Q5U0L9 (Homer protein homolog 3), Homo sapiens

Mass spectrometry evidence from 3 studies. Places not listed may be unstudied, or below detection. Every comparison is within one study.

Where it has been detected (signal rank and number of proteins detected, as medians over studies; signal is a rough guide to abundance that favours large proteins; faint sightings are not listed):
- U-87 MG cells	rank 2100 of 7400 (1 study)
- GAMG cells	rank 2500 of 7400 (1 study)
- HaCaT cells	rank 2900 of 8400 (1 study)
- PC-3 cells	rank 3400 of 7500 (2 studies, 3200 to 3700)
- RKO cells	rank 3800 of 7400 (1 study)
- A549 cells	rank 4400 of 8200 (1 study)

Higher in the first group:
- triple-negative breast tumor vs matched adjacent non-tumor tissue, in surgically resected breast tissue from patients with triple-negative breast cancer: 1.6x (n=9)